# Gallus gallus UBE2U (Ubiquitin-conjugating enzyme E2 C)

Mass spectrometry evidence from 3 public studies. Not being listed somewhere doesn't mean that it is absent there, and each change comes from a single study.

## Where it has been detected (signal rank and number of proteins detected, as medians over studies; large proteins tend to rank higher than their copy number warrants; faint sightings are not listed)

- midbrain — #1500 of 5800 (1 study)
- DT40 cells — #1500 of 5100 (2 studies, 1500 to 1600)

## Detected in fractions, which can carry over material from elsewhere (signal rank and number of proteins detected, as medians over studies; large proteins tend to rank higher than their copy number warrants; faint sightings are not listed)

- DT40 cells, chromatin — #430 of 4200 (1 study)